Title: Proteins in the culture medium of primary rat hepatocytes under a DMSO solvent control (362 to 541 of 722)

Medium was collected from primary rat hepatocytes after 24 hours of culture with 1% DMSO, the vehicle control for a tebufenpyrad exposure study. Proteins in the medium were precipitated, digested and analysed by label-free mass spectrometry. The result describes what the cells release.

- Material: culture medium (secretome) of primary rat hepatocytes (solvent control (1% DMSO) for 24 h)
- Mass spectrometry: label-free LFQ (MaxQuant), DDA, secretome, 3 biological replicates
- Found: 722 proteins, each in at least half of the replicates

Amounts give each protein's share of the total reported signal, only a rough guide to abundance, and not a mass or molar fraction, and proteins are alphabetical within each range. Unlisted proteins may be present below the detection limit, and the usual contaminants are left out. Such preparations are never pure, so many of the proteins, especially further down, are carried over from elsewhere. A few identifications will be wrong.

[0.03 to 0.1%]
- Eci2 Enoyl-CoA delta isomerase 2
- Gda Guanine deaminase
- Nucb1 Nucleobindin-1
- Pdia6 Protein disulfide-isomerase A6

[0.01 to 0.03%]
- A0A0G2JYC4
- Aars1 Alanine--tRNA ligase, cytoplasmic
- Acadl Long-chain specific acyl-CoA dehydrogenase, mitochondrial
- Acp1 Low molecular weight phosphotyrosine protein phosphatase
- Acp6 Acid phosphatase 6, lysophosphatidic
- Adi1 Acireductone dioxygenase
- Agl Glycogen debranching enzyme
- Akr1c12 Aldo-keto reductase family 1, member C12
- Akr7a3 Aldo-keto reductase family 7 member A3
- Aldh6a1 Methylmalonate-semialdehyde/malonate-semialdehyde dehydrogenase [acylating], mitochondrial
- Angptl3 Angiopoietin-related protein 3
- Aox1 Aldehyde oxidase 1
- Apob Apolipoprotein B-100
- Apoc2 Apolipoprotein C-II
- Apoc4 Apolipoprotein C-IV
- As3mt Arsenite methyltransferase
- Atp5f1a ATP synthase F(1) complex subunit alpha, mitochondrial
- Atp5pf ATP synthase peripheral stalk subunit F6, mitochondrial
- Bphl Biphenyl hydrolase-like (Serine hydrolase)
- C1s Complement C1s subcomponent
- C2 Complement C2
- Cap1 Adenylyl cyclase-associated protein 1
- Capzb F-actin-capping protein subunit beta
- Carhsp1 Calcium-regulated heat stable protein 1
- Cbs Cystathionine beta-synthase
- Cltc Clathrin heavy chain 1
- Cpped1 Serine/threonine-protein phosphatase CPPED1
- Crym Ketimine reductase mu-crystallin
- Cyp2d26 Cytochrome P450 2D26
- Dcxr L-xylulose reductase
- Ddc Aromatic-L-amino-acid decarboxylase
- Ddx39b/Ddx39a Spliceosome RNA helicase Ddx39b
- Dld Dihydrolipoyl dehydrogenase, mitochondrial
- Dnpep Aspartyl aminopeptidase
- Dpyd Dihydropyrimidine dehydrogenase [NADP(+)]
- Dtx3l E3 ubiquitin-protein ligase
- Eef1d Elongation factor 1-delta
- Eif4a2/Eif4a3 Eukaryotic initiation factor 4A-II
- Eprs1 Bifunctional glutamate/proline--tRNA ligase
- Erp29 Endoplasmic reticulum resident protein 29
- Erp44
- Esd S-formylglutathione hydrolase
- Etfa Electron transfer flavoprotein subunit alpha, mitochondrial
- Etfb Electron transfer flavoprotein subunit beta
- F10 Coagulation factor X
- F13b Coagulation factor XIII B chain
- F9 Coagulation factor IX
- Fahd1 Oxaloacetate tautomerase FAHD1, mitochondrial
- Fgl1 Fibrinogen-like protein 1
- Fkbp2 Peptidyl-prolyl cis-trans isomerase
- Gckr Glucokinase regulatory protein
- Gclc Glutamate--cysteine ligase catalytic subunit
- Gclm Glutamate--cysteine ligase regulatory subunit
- Gdi1 Rab GDP dissociation inhibitor alpha
- Gk Glycerol kinase
- Glo1 Lactoylglutathione lyase
- Glod4 Glyoxalase domain-containing protein 4
- Glrx Glutaredoxin-1
- Grik2 Glutamate receptor ionotropic, kainate 2
- H1-0 Histone H1.0
- Hacl1 2-hydroxyacyl-CoA lyase 1
- Hal Histidine ammonia-lyase
- Hao1 2-Hydroxyacid oxidase 1
- Hdhd3
- Hdlbp Vigilin
- Hgfac Hepatocyte growth factor activator serine protease
- Hibadh 3-hydroxyisobutyrate dehydrogenase, mitochondrial
- Hmgcs2 Hydroxymethylglutaryl-CoA synthase, mitochondrial
- Hnrnpc Heterogeneous nuclear ribonucleoprotein C
- Hnrnpd Heterogeneous nuclear ribonucleoprotein D0
- Hnrnpu Heterogeneous nuclear ribonucleoprotein U
- Hoga1 4-hydroxy-2-oxoglutarate aldolase, mitochondrial
- Hprt1 Hypoxanthine-guanine phosphoribosyltransferase
- Hsp90b1 Endoplasmin
- Hspa9 Stress-70 protein, mitochondrial
- Hyi Hydroxypyruvate isomerase
- Iqcb1 IQ motif containing B1
- Ivd Isovaleryl-CoA dehydrogenase, mitochondrial
- Kansl2 KAT8 regulatory NSL complex subunit 2
- L3hypdh
- Lbp Lipopolysaccharide-binding protein
- Lhpp Phospholysine phosphohistidine inorganic pyrophosphate phosphatase
- Lmna Prelamin-A/C
- LOC297568
- Mcee Methylmalonyl CoA epimerase
- Minpp1 Multiple inositol polyphosphate phosphatase 1
- Mix23 Protein MIX23
- Mpst 3-mercaptopyruvate sulfurtransferase
- Mttp Microsomal triglyceride transfer protein large subunit
- Mug2 Murinoglobulin-2
- Mvp Major vault protein
- Myh9 Myosin-9
- Nampt Nicotinamide phosphoribosyltransferase
- Nans N-acetylneuraminate-9-phosphate synthase
- Nme1 Nucleoside diphosphate kinase A
- Nqo2 Ribosyldihydronicotinamide dehydrogenase [quinone]
- Nuggc Nuclear GTPase SLIP-GC
- Oat Ornithine aminotransferase, mitochondrial
- P02262 Histone H2A type 1
- P56571 ES1 protein homolog, mitochondrial
- Pa2g4 Proliferation-associated protein 2G4
- Pabpc1 Polyadenylate-binding protein 1
- Paics Bifunctional phosphoribosylaminoimidazole carboxylase/phosphoribosylaminoimidazole succinocarboxamide synthetase
- Pbld Phenazine biosynthesis-like domain-containing protein
- Pck1 Phosphoenolpyruvate carboxykinase, cytosolic [GTP]
- Pdia4 Protein disulfide-isomerase A4
- Pdia5 Protein disulfide-isomerase A5
- Pdzk1 Na(+)/H(+) exchange regulatory cofactor NHE-RF3
- Pecr Peroxisomal trans-2-enoyl-CoA reductase
- Pglyrp2 Peptidoglycan recognition protein 2
- Pgrmc1 Membrane-associated progesterone receptor component 1
- Pls3 Plastin-3
- Ppif Peptidyl-prolyl cis-trans isomerase F, mitochondrial
- Ppp2r1a Protein phosphatase 2 scaffold subunit A alpha
- Prdm16 PR/SET domain 16
- Prdx3 Thioredoxin-dependent peroxide reductase, mitochondrial
- Proc Vitamin K-dependent protein C
- Psma3 Proteasome subunit alpha type-3
- Psmb2 Proteasome subunit beta type-2
- Psmb3 Proteasome subunit beta type-3
- Psmb4 Proteasome subunit beta type-4
- Psmb6 Proteasome subunit beta type-6
- Ptbp1 Polypyrimidine tract-binding protein 1
- Pycr3 Pyrroline-5-carboxylate reductase 3
- Rack1 Small ribosomal subunit protein RACK1
- Ran/Rasl2-9 GTP-binding nuclear protein Ran
- Rdh7/Rdh16 Retinol dehydrogenase 7
- Rdx Radixin
- RGD1309350 5-hydroxyisourate hydrolase
- Rnh1 Ribonuclease inhibitor
- Rpl10 Large ribosomal subunit protein uL16
- Rpl13 Large ribosomal subunit protein eL13
- Rpl14 Large ribosomal subunit protein eL14
- Rpl22 Large ribosomal subunit protein eL22
- Rpl23a Large ribosomal subunit protein uL23
- Rpl27 Large ribosomal subunit protein eL27
- Rpl32 Large ribosomal subunit protein eL32
- Rpl7 Large ribosomal subunit protein uL30
- Rpl7a Large ribosomal subunit protein eL8
- Rpl8 Large ribosomal subunit protein uL2
- Rps11 Small ribosomal subunit protein uS17
- Rps13 Small ribosomal subunit protein uS15
- Rps14 Small ribosomal subunit protein uS11
- Rps17 Small ribosomal subunit protein eS17
- Rps18 Small ribosomal subunit protein uS13
- Rps2 Small ribosomal subunit protein uS5
- Rps27a Ubiquitin-ribosomal protein eS31 fusion protein
- Rps3 Small ribosomal subunit protein uS3
- Rps4x Small ribosomal subunit protein eS4
- RT1-A2 RT1 class I, A2
- Scly Selenocysteine lyase
- Serpina10 Protein Z-dependent protease inhibitor
- Serpina11 Serpin A11
- Shpk
- Snd1 Staphylococcal nuclease domain-containing protein 1
- Sod2 Superoxide dismutase [Mn], mitochondrial
- St13 Hsc70-interacting protein
- St6gal1 Beta-galactoside alpha-2,6-sialyltransferase 1
- Stip1 Stress-induced-phosphoprotein 1
- Suclg2 Succinyl-CoA ligase subunit beta
- Sult1a1 Sulfotransferase 1A1
- Sult1c1 Sulfotransferase 1C1
- Tars1 Threonine--tRNA ligase 1, cytoplasmic
- Tecr Very-long-chain enoyl-CoA reductase
- Timm9 Mitochondrial import inner membrane translocase subunit Tim9
- Trap1 Heat shock protein 75 kDa, mitochondrial
- Tsku Tsukushi
- Ttc36 Tetratricopeptide repeat protein 36
- Ube2n Ubiquitin-conjugating enzyme E2 N
- Ufc1 Ubiquitin-fold modifier-conjugating enzyme 1
- Ugdh UDP-glucose 6-dehydrogenase
- Urad 2-oxo-4-hydroxy-4-carboxy-5-ureidoimidazoline decarboxylase
- Vapa Vesicle-associated membrane protein-associated protein A
- Vat1 Synaptic vesicle membrane protein VAT-1 homolog
- Wdr1 WD repeat-containing protein 1
- Xdh Xanthine dehydrogenase/oxidase